# LPE 24:6

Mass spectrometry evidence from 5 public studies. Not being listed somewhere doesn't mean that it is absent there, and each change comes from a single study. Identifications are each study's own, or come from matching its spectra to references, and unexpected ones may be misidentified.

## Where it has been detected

basal ganglia (Mus musculus); 2 studies
cerebellum (Mus musculus); 2 studies
cerebral cortex (Mus musculus); 2 studies
hippocampus (Mus musculus); 2 studies
olfactory bulb (Mus musculus); 2 studies
blood plasma (Homo sapiens); 1 study
kidney (Mus musculus); 1 study
hypothalamus (Mus musculus); 1 study
medulla (Mus musculus); 1 study
midbrain (Mus musculus); 1 study
pons (Mus musculus); 1 study
thalamus (Mus musculus); 1 study
optic tectum (Xenopus laevis); 1 study